## Macaca fascicularis EGM_15223 – Metallo-beta-lactamase domain-containing protein 2

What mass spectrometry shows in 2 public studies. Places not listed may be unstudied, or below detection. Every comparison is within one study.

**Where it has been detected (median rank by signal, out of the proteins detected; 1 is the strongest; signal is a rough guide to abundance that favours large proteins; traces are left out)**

spinal cord — no. 1100 of 5200 (1 study)
cerebral cortex — no. 1200 of 5300 (1 study)
liver — no. 2900 of 4300 (1 study)